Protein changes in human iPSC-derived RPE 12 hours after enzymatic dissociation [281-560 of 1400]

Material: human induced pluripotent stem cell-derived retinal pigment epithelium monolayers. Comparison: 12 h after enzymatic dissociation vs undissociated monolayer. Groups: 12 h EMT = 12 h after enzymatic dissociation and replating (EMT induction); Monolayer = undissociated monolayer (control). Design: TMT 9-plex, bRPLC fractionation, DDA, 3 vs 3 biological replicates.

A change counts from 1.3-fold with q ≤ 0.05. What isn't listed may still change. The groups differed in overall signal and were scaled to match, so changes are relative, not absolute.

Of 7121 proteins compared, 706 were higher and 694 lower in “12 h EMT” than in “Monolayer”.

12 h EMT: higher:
Serum response factor-binding protein 1 (SRFBP1): 1.7×, 3/3 agree, q=9e-08; Cytoplasmic 60S subunit biogenesis factor ZNF622 (ZNF622): 1.7×, 3/3 agree, q=9e-08; Unconventional myosin-Ib (MYO1B): 1.7×, 3/3 agree, q=1e-07; Nucleoplasmin-3 (NPM3): 1.7×, 3/3 agree, q=2e-07; Equilibrative nucleobase transporter 1 (SLC43A3): 1.7×, 3/3 agree, q=7e-06; Eukaryotic initiation factor 4A-I (EIF4A1): 1.7×, 3/3 agree, q=1e-07; Glutaredoxin-3 (GLRX3): 1.7×, 3/3 agree, q=8e-08; E3 ubiquitin-protein ligase UHRF1 (UHRF1): 1.7×, 3/3 agree, q=3e-07; Cyclin-dependent kinase 17 (CDK17): 1.7×, 3/3 agree, q=1e-07; Zinc finger CCCH domain-containing protein 8 (ZC3H8): 1.7×, 3/3 agree, q=4e-06; Vasodilator-stimulated phosphoprotein (VASP): 1.7×, 3/3 agree, q=1e-07; Xin actin-binding repeat-containing protein 1 (XIRP1): 1.7×, 3/3 agree, q=0.0007; SEC14-like protein 3 (SEC14L3): 1.7×, 3/3 agree, q=1e-07; Programmed cell death 1 ligand 1 (CD274): 1.7×, 3/3 agree, q=1e-06; RNA-binding protein NOB1 (NOB1): 1.7×, 3/3 agree, q=4e-07; KH domain-containing, RNA-binding, signal transduction-associated protein 3 (KHDRBS3): 1.7×, 3/3 agree, q=6e-06; mRNA turnover protein 4 homolog (MRTO4): 1.7×, 3/3 agree, q=1e-07; Pre-mRNA-splicing factor SYF2 (SYF2): 1.7×, 3/3 agree, q=1e-07; AT-rich interactive domain-containing protein 5B (ARID5B): 1.7×, 3/3 agree, q=1e-07; Tyrosine-protein kinase receptor UFO (AXL): 1.7×, 3/3 agree, q=5e-07; Sterol O-acyltransferase 1 (SOAT1): 1.7×, 3/3 agree, q=1e-07; S-adenosylmethionine decarboxylase proenzyme (AMD1): 1.7×, 3/3 agree, q=5e-05; DNA polymerase epsilon subunit 3 (POLE3): 1.7×, 3/3 agree, q=1e-06; Protein fem-1 homolog B (FEM1B): 1.7×, 3/3 agree, q=6e-07; EH domain-containing protein 1 (EHD1): 1.7×, 3/3 agree, q=1e-07; Protocadherin Fat 1 (FAT1): 1.7×, 3/3 agree, q=1e-07; Heme oxygenase 2 (HMOX2): 1.7×, 3/3 agree, q=1e-07; Proteasome activator complex subunit 3 (PSME3): 1.7×, 3/3 agree, q=1e-07.
Protein S100-A10 (S100A10): 1.7×, 3/3 agree, q=9e-07; Nucleolar protein 6 (NOL6): 1.7×, 3/3 agree, q=2e-07; Zinc finger protein 217 (ZNF217): 1.7×, 3/3 agree, q=3e-07; MAP7 domain-containing protein 1 (MAP7D1): 1.7×, 3/3 agree, q=1e-07; DnaJ homolog subfamily B member 4 (DNAJB4): 1.7×, 3/3 agree, q=1e-07; Four and a half LIM domains protein 3 (FHL3): 1.6×, 3/3 agree, q=1e-06; Condensin-2 complex subunit H2 (NCAPH2): 1.6×, 3/3 agree, q=8e-07; Deoxynucleotidyltransferase terminal-interacting protein 2 (DNTTIP2): 1.6×, 3/3 agree, q=2e-07; Protein ecdysoneless homolog (ECD): 1.6×, 3/3 agree, q=4e-07; Protein prenyltransferase alpha subunit repeat-containing protein 1 (PTAR1): 1.6×, 3/3 agree, q=1e-05; tRNA (guanine-N(7)-)-methyltransferase non-catalytic subunit WDR4 (WDR4): 1.6×, 3/3 agree, q=6e-07; PALM2-AKAP2 fusion protein (PALM2AKAP2): 1.6×, 3/3 agree, q=2e-07; 28S rRNA (uridine-N(3))-methyltransferase (SPOUT1): 1.6×, 3/3 agree, q=3e-06; Caveolae-associated protein 2 (CAVIN2): 1.6×, 3/3 agree, q=3e-05; Neuropilin and tolloid-like protein 2 (NETO2): 1.6×, 3/3 agree, q=4e-07; Eukaryotic translation initiation factor 5 (EIF5): 1.6×, 3/3 agree, q=2e-07; 3-hydroxy-3-methylglutaryl-coenzyme A reductase (HMGCR): 1.6×, 3/3 agree, q=2e-07; WD repeat-containing protein 43 (WDR43): 1.6×, 3/3 agree, q=2e-07; 28S rRNA (cytosine(4447)-C(5))-methyltransferase (NOP2): 1.6×, 3/3 agree, q=2e-07; EF-hand domain-containing protein D2 (EFHD2): 1.6×, 3/3 agree, q=2e-07; Protein Niban 2 (NIBAN2): 1.6×, 3/3 agree, q=1e-07; Tubulointerstitial nephritis antigen-like (TINAGL1): 1.6×, 3/3 agree, q=3e-07; U3 small nucleolar RNA-associated protein 15 homolog (UTP15): 1.6×, 3/3 agree, q=2e-07; DNA-directed RNA polymerase I subunit RPA49 (POLR1E): 1.6×, 3/3 agree, q=2e-07; Elongation factor 1-beta (EEF1B2): 1.6×, 3/3 agree, q=5e-06; Nuclear factor of activated T-cells 5 (NFAT5): 1.6×, 3/3 agree, q=8e-07; Sulfiredoxin-1 (SRXN1): 1.6×, 3/3 agree, q=5e-06; Carbonic anhydrase 13 (CA13): 1.6×, 3/3 agree, q=2e-07.
Cell division cycle-associated 7-like protein (CDCA7L): 1.6×, 3/3 agree, q=5e-07; Lanosterol 14-alpha demethylase (CYP51A1): 1.6×, 3/3 agree, q=2e-07; Putative heat shock protein HSP 90-beta 2 (HSP90AB2P): 1.6×, 3/3 agree, q=6e-06; Replication termination factor 2 (RTF2): 1.6×, 3/3 agree, q=2e-07; Dynamin-binding protein (DNMBP): 1.6×, 3/3 agree, q=2e-07; Target of EGR1 protein 1 (TOE1): 1.6×, 3/3 agree, q=2e-07; Probable ATP-dependent RNA helicase DDX56 (DDX56): 1.6×, 3/3 agree, q=2e-07; Caprin-1 (CAPRIN1): 1.6×, 3/3 agree, q=2e-07; Ribosome biogenesis regulatory protein homolog (RRS1): 1.6×, 3/3 agree, q=2e-07; U3 small nucleolar RNA-associated protein NOL7 (NOL7): 1.6×, 3/3 agree, q=2e-07; ATPase family AAA domain-containing protein 2 (ATAD2): 1.6×, 3/3 agree, q=3e-06; Elongation factor 1-gamma (EEF1G): 1.6×, 3/3 agree, q=2e-07; Eukaryotic translation initiation factor 2 subunit 3 (EIF2S3/EIF2S3B): 1.6×, 3/3 agree, q=2e-07; Zyxin (ZYX): 1.6×, 3/3 agree, q=2e-07; Serine/threonine-protein kinase 10 (STK10): 1.6×, 3/3 agree, q=2e-07; Sodium/potassium-transporting ATPase subunit beta-3 (ATP1B3): 1.6×, 3/3 agree, q=2e-07; HEAT repeat-containing protein 3 (HEATR3): 1.6×, 3/3 agree, q=2e-07; Protein S100-A6 (S100A6): 1.6×, 3/3 agree, q=7e-05; Cyclin-D1-binding protein 1 (CCNDBP1): 1.6×, 3/3 agree, q=4e-06; Polyadenylate-binding protein 1 (PABPC1/PABPC3): 1.6×, 3/3 agree, q=2e-07; Tyrosine-protein kinase ABL2 (ABL2): 1.6×, 3/3 agree, q=3e-07; UBX domain-containing protein 8 (UBXN8): 1.6×, 3/3 agree, q=0.0002; Nascent polypeptide-associated complex subunit alpha, muscle-specific form (NACA): 1.6×, 3/3 agree, q=3e-07; Periodic tryptophan protein 1 homolog (PWP1): 1.6×, 3/3 agree, q=2e-05; Beta-actin-like protein 2 (ACTBL2): 1.6×, 3/3 agree, q=5e-06; Receptor-interacting serine/threonine-protein kinase 2 (RIPK2): 1.6×, 3/3 agree, q=3e-07; Neuroguidin (NGDN): 1.6×, 3/3 agree, q=3e-07; BEN domain-containing protein 3 (BEND3): 1.6×, 3/3 agree, q=5e-06.
Probable ribosome biogenesis protein RLP24 (RSL24D1): 1.6×, 3/3 agree, q=4e-06; Cytohesin-3 (CYTH3): 1.6×, 3/3 agree, q=1e-06; Protein FosB (FOSB): 1.6×, 3/3 agree, q=2e-05; Protein SHQ1 homolog (SHQ1): 1.6×, 3/3 agree, q=3e-07; Periodic tryptophan protein 2 homolog (PWP2): 1.6×, 3/3 agree, q=3e-07; Protein CDV3 homolog (CDV3): 1.6×, 3/3 agree, q=3e-07; Active regulator of SIRT1 (RPS19BP1): 1.6×, 3/3 agree, q=3e-07; NAD-dependent protein deacetylase sirtuin-1 (SIRT1): 1.6×, 3/3 agree, q=2e-06; Zinc finger protein with KRAB and SCAN domains 1 (ZKSCAN1): 1.6×, 3/3 agree, q=0.0004; Retinoic acid-induced protein 3 (GPRC5A): 1.6×, 3/3 agree, q=4e-06; Nitric oxide synthase-interacting protein (NOSIP): 1.6×, 3/3 agree, q=1e-06; Eukaryotic peptide chain release factor subunit 1 (ETF1): 1.6×, 3/3 agree, q=3e-07; Large ribosomal subunit protein eL31 (RPL31): 1.6×, 3/3 agree, q=0.0001; Protein MAK16 homolog (MAK16): 1.6×, 3/3 agree, q=3e-07; Ubiquitin carboxyl-terminal hydrolase 36 (USP36): 1.6×, 3/3 agree, q=3e-07; Pescadillo homolog (PES1): 1.6×, 3/3 agree, q=3e-07; Elongation factor 1-alpha 1 (EEF1A1/EEF1A1P5): 1.6×, 3/3 agree, q=3e-07; Heat shock protein 105 kDa (HSPH1): 1.6×, 3/3 agree, q=3e-07; Lymphoid-specific helicase (HELLS): 1.6×, 3/3 agree, q=5e-07; Nucleolar protein 10 (NOL10): 1.6×, 3/3 agree, q=2e-07; Mortality factor 4-like protein 2 (MORF4L2): 1.6×, 3/3 agree, q=2e-06; Nuclear protein AMMECR1 (AMMECR1/AMMECR1L): 1.6×, 3/3 agree, q=3e-07; Serpin B8 (SERPINB8): 1.6×, 3/3 agree, q=3e-07; Extracellular matrix protein 1 (ECM1): 1.6×, 3/3 agree, q=6e-06; Clustered mitochondria protein homolog (CLUH): 1.6×, 3/3 agree, q=3e-07; E3 ubiquitin-protein ligase RAD18 (RAD18): 1.6×, 3/3 agree, q=0.0001; Testis-specific Y-encoded-like protein 4 (TSPYL4): 1.6×, 3/3 agree, q=3e-06; Ribosome biogenesis protein NSA2 homolog (NSA2): 1.6×, 3/3 agree, q=3e-07.
Nucleolar protein 11 (NOL11): 1.6×, 3/3 agree, q=3e-07; Ephrin-B2 (EFNB2): 1.6×, 3/3 agree, q=4e-07; AN1-type zinc finger protein 6 (ZFAND6): 1.6×, 3/3 agree, q=1e-06; DNA replication licensing factor MCM4 (MCM4): 1.6×, 3/3 agree, q=4e-07; Cell growth-regulating nucleolar protein (LYAR): 1.6×, 3/3 agree, q=3e-07; Integrin alpha-3 (ITGA3): 1.6×, 3/3 agree, q=3e-07; Nuclear receptor-binding protein (NRBP1): 1.6×, 3/3 agree, q=3e-07; Y-box-binding protein 1 (YBX1): 1.5×, 3/3 agree, q=4e-07; Pseudouridylate synthase 7 homolog (PUS7): 1.5×, 3/3 agree, q=3e-07; Zinc finger E-box-binding homeobox 1 (ZEB1/ZEB2): 1.5×, 3/3 agree, q=0.0001; Ras GTPase-activating protein-binding protein 1 (G3BP1): 1.5×, 3/3 agree, q=4e-07; 18S rRNA (guanine-N(7))-methyltransferase (BUD23): 1.5×, 3/3 agree, q=4e-07; Tissue factor (F3): 1.5×, 3/3 agree, q=0.0002; Ribosomal protein uL30-like (RPL7L1): 1.5×, 3/3 agree, q=4e-07; Caveolae-associated protein 1 (CAVIN1): 1.5×, 3/3 agree, q=4e-07; Protein FAM83B (FAM83B): 1.5×, 3/3 agree, q=3e-05; Calpain-2 catalytic subunit (CAPN2): 1.5×, 3/3 agree, q=4e-07; Leucine zipper protein 1 (LUZP1): 1.5×, 3/3 agree, q=4e-07; U3 small nucleolar RNA-associated protein 4 homolog (UTP4): 1.5×, 3/3 agree, q=4e-07; Endothelin-converting enzyme 1 (ECE1): 1.5×, 3/3 agree, q=4e-07; Mini-chromosome maintenance complex-binding protein (MCMBP): 1.5×, 3/3 agree, q=4e-07; Ribosome production factor 2 homolog (RPF2): 1.5×, 3/3 agree, q=4e-07; Poliovirus receptor (PVR): 1.5×, 3/3 agree, q=4e-07; Importin-5 (IPO5): 1.5×, 3/3 agree, q=4e-07; Tyrosyl-DNA phosphodiesterase 2 (TDP2): 1.5×, 3/3 agree, q=2e-05; La-related protein 4 (LARP4): 1.5×, 3/3 agree, q=4e-07; Ribosome biogenesis protein BMS1 homolog (BMS1): 1.5×, 3/3 agree, q=5e-07; ATP-dependent RNA helicase DDX24 (DDX24): 1.5×, 3/3 agree, q=5e-07.

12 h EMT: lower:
Cadherin-3 (CDH3): 2.2×, 3/3 agree, q=7e-09; Semaphorin-3C (SEMA3C): 2.2×, 3/3 agree, q=6e-09; Spondin-1 (SPON1): 2.2×, 3/3 agree, q=5e-08; Discoidin domain-containing receptor 2 (DDR2): 2.2×, 3/3 agree, q=8e-09; Protein Wnt-2b (WNT2B): 2.2×, 3/3 agree, q=7e-09; Gap junction alpha-1 protein (GJA1): 2.2×, 3/3 agree, q=8e-09; Collagen alpha-2(VIII) chain (COL8A2): 2.2×, 3/3 agree, q=8e-08; Anosmin-1 (ANOS1): 2.2×, 3/3 agree, q=8e-09; Prostaglandin F2 receptor negative regulator (PTGFRN): 2.2×, 3/3 agree, q=8e-09; Neural cell adhesion molecule 2 (NCAM2): 2.1×, 3/3 agree, q=1e-08; Secreted frizzled-related protein 1 (SFRP1): 2.1×, 3/3 agree, q=3e-08; Claudin-3 (CLDN3): 2.1×, 3/3 agree, q=7e-08; Vasorin (VASN): 2.1×, 3/3 agree, q=1e-08; Neuronal membrane glycoprotein M6-b (GPM6B): 2.1×, 3/3 agree, q=7e-08; Stanniocalcin-1 (STC1): 2.1×, 3/3 agree, q=1e-07; Sodium channel regulatory subunit beta-2 (SCN2B): 2.1×, 3/3 agree, q=9e-09; Microtubule-associated protein 9 (MAP9): 2.1×, 3/3 agree, q=3e-08; Semaphorin-3B (SEMA3B): 2.1×, 3/3 agree, q=1e-08; Centrosomal protein of 152 kDa (CEP152): 2.1×, 3/3 agree, q=2e-06; Coiled-coil domain-containing protein 144A (CCDC144A/CCDC144NL/CCDC144BP/…): 2.1×, 3/3 agree, q=3e-07; Collagen alpha-1(VIII) chain (COL8A1): 2.1×, 3/3 agree, q=3e-08; Neuronal membrane glycoprotein M6-a (GPM6A): 2.1×, 3/3 agree, q=1e-08; Growth/differentiation factor 11 (GDF11): 2.1×, 3/3 agree, q=4e-07.
Protein-tyrosine kinase 2-beta (PTK2B): 2.1×, 3/3 agree, q=1e-08; Myoglobin (MB): 2.1×, 3/3 agree, q=3e-07; Amyloid-beta precursor protein (APP): 2.1×, 3/3 agree, q=1e-08; A disintegrin and metalloproteinase with thrombospondin motifs 7 (ADAMTS7): 2.1×, 3/3 agree, q=9e-07; Immunoglobulin superfamily member 3 (IGSF3): 2.1×, 3/3 agree, q=4e-08; Platelet-derived growth factor receptor-like protein (PDGFRL): 2.1×, 3/3 agree, q=4e-08; ETS domain-containing transcription factor ERF (ERF): 2.1×, 3/3 agree, q=2e-07; Bestrophin-1 (BEST1): 2×, 3/3 agree, q=1e-08; Receptor tyrosine-protein kinase erbB-4 (ERBB4): 2×, 3/3 agree, q=2e-07; Sodium channel protein type 10 subunit alpha (SCN10A): 2×, 3/3 agree, q=8e-06; Neuroserpin (SERPINI1): 2×, 3/3 agree, q=6e-06; Cystatin-C (CST3): 2×, 3/3 agree, q=1e-07; Growth/differentiation factor 15 (GDF15): 2×, 3/3 agree, q=9e-06; Ribonuclease pancreatic (RNASE1): 2×, 3/3 agree, q=2e-05; Uncharacterized aarF domain-containing protein kinase 5 (ADCK5): 2×, 3/3 agree, q=7e-06; Reversion-inducing cysteine-rich protein with Kazal motifs (RECK): 2×, 3/3 agree, q=4e-07; Neogenin (NEO1): 2×, 3/3 agree, q=2e-08; Histone-lysine N-methyltransferase PRDM16 (PRDM16): 2×, 3/3 agree, q=2e-08; Opioid-binding protein/cell adhesion molecule (OPCML/NTM): 2×, 3/3 agree, q=1e-07; Mannosyl-oligosaccharide 1,2-alpha-mannosidase IC (MAN1C1): 2×, 3/3 agree, q=2e-08; Calsequestrin-2 (CASQ2): 2×, 3/3 agree, q=1e-07; Myosin regulatory light chain 11 (MYL11): 2×, 3/3 agree, q=5e-07; Cartilage intermediate layer protein 2 (CILP2): 2×, 3/3 agree, q=2e-08.
Laminin subunit alpha-2 (LAMA2): 2×, 3/3 agree, q=1e-08; Cadherin EGF LAG seven-pass G-type receptor 2 (CELSR2): 2×, 3/3 agree, q=2e-08; E3 ubiquitin-protein ligase TRAF7 (TRAF7): 1.9×, 3/3 agree, q=4e-06; Receptor-type tyrosine-protein phosphatase S (PTPRS): 1.9×, 3/3 agree, q=7e-08; Leucine-rich repeat neuronal protein 1 (LRRN1): 1.9×, 3/3 agree, q=2e-08; Insulin-like growth factor-binding protein 7 (IGFBP7): 1.9×, 3/3 agree, q=3e-08; Protein kinase C-binding protein NELL2 (NELL2): 1.9×, 3/3 agree, q=1e-07; Multiple epidermal growth factor-like domains protein 9 (MEGF9): 1.9×, 3/3 agree, q=7e-07; Transcription initiation factor TFIID subunit 1 (TAF1): 1.9×, 3/3 agree, q=3e-05; Teashirt homolog 2 (TSHZ2): 1.9×, 3/3 agree, q=1e-06; Contactin-3 (CNTN3): 1.9×, 3/3 agree, q=4e-06; Sodium-coupled neutral amino acid transporter 3 (SLC38A3): 1.9×, 3/3 agree, q=3e-08; Protein FAM13A (FAM13A): 1.9×, 3/3 agree, q=9e-07; Growth arrest-specific protein 6 (GAS6): 1.9×, 3/3 agree, q=4e-07; Amyloid beta precursor like protein 1 (APLP1): 1.9×, 3/3 agree, q=3e-06; Poly(rC)-binding protein 4 (PCBP4): 1.9×, 3/3 agree, q=3e-08; Stanniocalcin-2 (STC2): 1.9×, 3/3 agree, q=3e-08; Tsukushi (TSKU): 1.9×, 3/3 agree, q=4e-06; Multiple epidermal growth factor-like domains protein 6 (MEGF6): 1.9×, 3/3 agree, q=9e-06; Catalase (CAT): 1.9×, 3/3 agree, q=4e-08; Vascular endothelial growth factor A, long form (VEGFA): 1.9×, 3/3 agree, q=2e-07; Transcription factor SOX-4 (SOX4/SOX12): 1.9×, 3/3 agree, q=4e-07; Neurogenic locus notch homolog protein 1 (NOTCH1): 1.9×, 3/3 agree, q=8e-07.
Complement factor H (CFH): 1.9×, 3/3 agree, q=1e-07; Integrin beta-8 (ITGB8): 1.9×, 3/3 agree, q=4e-08; Probable carboxypeptidase X1 (CPXM1): 1.9×, 3/3 agree, q=5e-07; Delta-sarcoglycan (SGCD): 1.8×, 3/3 agree, q=1e-07; Collectin-12 (COLEC12): 1.8×, 3/3 agree, q=4e-08; Disheveled-associated activator of morphogenesis 2 (DAAM2): 1.8×, 3/3 agree, q=4e-08; Otoconin-90 (OC90): 1.8×, 3/3 agree, q=2e-06; Dystroglycan 1 (DAG1): 1.8×, 3/3 agree, q=4e-08; Cathepsin F (CTSF): 1.8×, 3/3 agree, q=5e-08; Immunoglobulin superfamily member 8 (IGSF8): 1.8×, 3/3 agree, q=5e-08; Centromere protein C (CENPC): 1.8×, 3/3 agree, q=0.0005; Coiled-coil domain-containing protein 80 (CCDC80): 1.8×, 3/3 agree, q=4e-08; Centrosomal protein of 290 kDa (CEP290): 1.8×, 3/3 agree, q=2e-06; Galectin-3-binding protein (LGALS3BP): 1.8×, 3/3 agree, q=5e-08; Receptor-type tyrosine-protein phosphatase zeta (PTPRZ1): 1.8×, 3/3 agree, q=2e-07; Lactadherin (MFGE8): 1.8×, 3/3 agree, q=5e-08; Leucine-rich repeat transmembrane protein FLRT3 (FLRT3): 1.8×, 3/3 agree, q=5e-08; Serine/threonine-protein kinase BRSK2 (BRSK2): 1.8×, 3/3 agree, q=6e-06; Periostin (POSTN): 1.8×, 3/3 agree, q=5e-06; Myelin regulatory factor (MYRF): 1.8×, 3/3 agree, q=6e-08; Kremen protein 1 (KREMEN1): 1.8×, 3/3 agree, q=4e-07; Eukaryotic elongation factor 2 kinase (EEF2K): 1.8×, 3/3 agree, q=1e-05; Recombining binding protein suppressor of hairless (RBPJ): 1.8×, 3/3 agree, q=2e-06.
Sodium-dependent neutral amino acid transporter B(0)AT2 (SLC6A15): 1.8×, 3/3 agree, q=6e-08; Protein-arginine deiminase type-2 (PADI2): 1.8×, 3/3 agree, q=1e-07; Myosin-7 (MYH7): 1.8×, 3/3 agree, q=4e-07; Centrosome-associated protein 350 (CEP350): 1.8×, 3/3 agree, q=6e-07; Rac GTPase-activating protein 1 (RACGAP1): 1.8×, 3/3 agree, q=4e-06; Autotaxin (ENPP2): 1.8×, 3/3 agree, q=6e-08; Winged helix repair factor 1 (WHR1): 1.8×, 3/3 agree, q=1e-06; Brain acid soluble protein 1 (BASP1): 1.8×, 3/3 agree, q=0.005; GATOR1 complex protein NPRL3 (NPRL3): 1.8×, 3/3 agree, q=2e-05; Fibrous sheath-interacting protein 2 (FSIP2): 1.8×, 3/3 agree, q=3e-05; Olfactomedin-like protein 3 (OLFML3): 1.8×, 3/3 agree, q=5e-08; Peregrin (BRPF1): 1.8×, 3/3 agree, q=8e-07; Protein hinderin (KIAA1328): 1.8×, 3/3 agree, q=1e-05; Netrin-3 (NTN3/NTN1): 1.7×, 3/3 agree, q=4e-07; Decorin (DCN): 1.7×, 3/3 agree, q=8e-08; Semaphorin-4G (SEMA4G): 1.7×, 3/3 agree, q=1e-06; Neural cell adhesion molecule 1 (NCAM1): 1.7×, 3/3 agree, q=6e-08; Protocadherin-7 (PCDH7): 1.7×, 3/3 agree, q=7e-08; Tartrate-resistant acid phosphatase type 5 (ACP5): 1.7×, 3/3 agree, q=2e-07; Integral membrane protein 2B (ITM2B): 1.7×, 3/3 agree, q=2e-07; Serine protease 33 (PRSS33): 1.7×, 3/3 agree, q=7e-08; Roundabout homolog 1 (ROBO1): 1.7×, 3/3 agree, q=2e-07; Monocarboxylate transporter 4 (SLC16A3): 1.7×, 3/3 agree, q=6e-08.
Folate receptor alpha (FOLR1): 1.7×, 3/3 agree, q=2e-07; Multiple epidermal growth factor-like domains protein 8 (MEGF8): 1.7×, 3/3 agree, q=3e-07; Cathepsin D (CTSD): 1.7×, 3/3 agree, q=2e-07; G-protein coupled receptor family C group 5 member C (GPRC5C): 1.7×, 3/3 agree, q=1e-07; Clathrin heavy chain 2 (CLTCL1): 1.7×, 3/3 agree, q=2e-06; Roundabout homolog 2 (ROBO2): 1.7×, 3/3 agree, q=2e-06; Integrin beta-4 (ITGB4): 1.7×, 3/3 agree, q=1e-07; Plasma membrane calcium-transporting ATPase 2 (ATP2B2): 1.7×, 3/3 agree, q=1e-07; Store-operated calcium entry-associated regulatory factor (SARAF): 1.7×, 3/3 agree, q=1e-07; Transmembrane protein 132A (TMEM132A): 1.7×, 3/3 agree, q=1e-07; Protein tyrosine phosphatase type IVA 3 (PTP4A3): 1.7×, 3/3 agree, q=8e-08; Monocarboxylate transporter 3 (SLC16A8): 1.7×, 3/3 agree, q=2e-06; Protein-cysteine N-palmitoyltransferase HHAT-like protein (HHATL): 1.7×, 3/3 agree, q=1e-07; Receptor for retinol uptake STRA6 (STRA6): 1.7×, 3/3 agree, q=1e-07; Sodium-driven chloride bicarbonate exchanger (SLC4A10/SLC4A8): 1.7×, 3/3 agree, q=1e-07; Plasma protease C1 inhibitor (SERPING1): 1.7×, 3/3 agree, q=1e-07; Phosphatidylinositol 4,5-bisphosphate 3-kinase catalytic subunit beta isoform (PIK3CB): 1.7×, 3/3 agree, q=2e-05; CASP8-associated protein 2 (CASP8AP2): 1.7×, 3/3 agree, q=5e-06; Desmocollin-2 (DSC2): 1.7×, 3/3 agree, q=1e-07; Tetraspanin-11 (TSPAN11): 1.7×, 3/3 agree, q=4e-07; Splicing regulator ARVCF (ARVCF): 1.7×, 3/3 agree, q=1e-07; ATP-binding cassette sub-family A member 2 (ABCA2): 1.7×, 3/3 agree, q=1e-07; Protein-L-isoaspartate O-methyltransferase domain-containing protein 1 (PCMTD1): 1.7×, 3/3 agree, q=1e-06.
Metalloproteinase inhibitor 2 (TIMP2): 1.7×, 3/3 agree, q=1e-07; Ephrin type-B receptor 3 (EPHB3): 1.7×, 3/3 agree, q=2e-07.